# DG 18:3_18:3

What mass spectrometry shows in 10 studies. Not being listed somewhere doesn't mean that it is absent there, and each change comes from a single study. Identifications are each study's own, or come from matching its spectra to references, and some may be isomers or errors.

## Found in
feces (Mus musculus): 2 studies
liver (Mus musculus): 2 studies
aerial parts (Arabidopsis thaliana): 1 study
shoot (Arabidopsis thaliana): 1 study
skeletal muscle (Danio rerio): 1 study
fruit (Fragaria x ananassa): 1 study
stool (Homo sapiens): 1 study
feces (Homo sapiens): 1 study
adrenal gland (Mus musculus): 1 study
liver tumor (Mus musculus): 1 study
leaf (Ocimum basilicum): 1 study
aerial parts (Oryza sativa): 1 study
fruit (Solanum lycopersicum): 1 study
aerial parts (Solanum melongena): 1 study

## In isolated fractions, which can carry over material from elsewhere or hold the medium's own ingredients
SH-SY5Y cells, endolysosomes (Homo sapiens): 1 study

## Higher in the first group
heat stress (38 °C, 1 day) vs control (22 °C), in upper-ground parts of 17-day-old Arabidopsis thaliana Col-0 plants grown on agar plates: 1.9-fold (n=3)

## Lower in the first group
colorectal cancer vs healthy controls, in human feces: 6.8-fold (n=30)